## flgG (Flagellar basal-body rod protein FlgG) in Pseudomonas aeruginosa [Q9I4P7]

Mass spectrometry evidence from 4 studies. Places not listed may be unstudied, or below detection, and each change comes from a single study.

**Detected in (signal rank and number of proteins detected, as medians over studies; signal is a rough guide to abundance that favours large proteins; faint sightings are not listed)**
- pellicle biofilm — #1300 of 1800 (1 study)
- cultured cells — #2400 of 4200 (2 studies, 2300 to 2400)

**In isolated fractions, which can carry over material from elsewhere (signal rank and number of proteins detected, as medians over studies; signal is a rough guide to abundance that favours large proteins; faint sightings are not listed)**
- cultured cells, extracellular vesicles — #220 of 1200 (1 study)